# Macaca fascicularis MAPRE3, Microtubule associated protein RP/EB family member 3

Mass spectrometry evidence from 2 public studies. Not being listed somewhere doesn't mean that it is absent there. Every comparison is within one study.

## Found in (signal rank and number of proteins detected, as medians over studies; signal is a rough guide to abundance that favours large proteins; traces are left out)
  cerebral cortex: rank 320 of 5300 (1 study)
  spinal cord: rank 470 of 5200 (1 study)

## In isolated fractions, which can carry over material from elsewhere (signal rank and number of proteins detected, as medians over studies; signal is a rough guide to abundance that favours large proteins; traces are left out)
  cerebral cortex, synaptosomes: rank 250 of 7900 (1 study)